GSONMT00027468001 – Malate dehydrogenase, cytoplasmic, Oncorhynchus mykiss

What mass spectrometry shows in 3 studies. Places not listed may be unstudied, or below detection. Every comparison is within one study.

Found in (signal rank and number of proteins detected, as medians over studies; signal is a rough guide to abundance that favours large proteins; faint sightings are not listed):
- blood plasma	#170 of 310 (1 study)
- brain	#600 of 1400 (1 study)
- posterior intestinal mucosa (Oncorhynchus mykiss with Yersinia ruckeri)	#1100 of 1700 (1 study)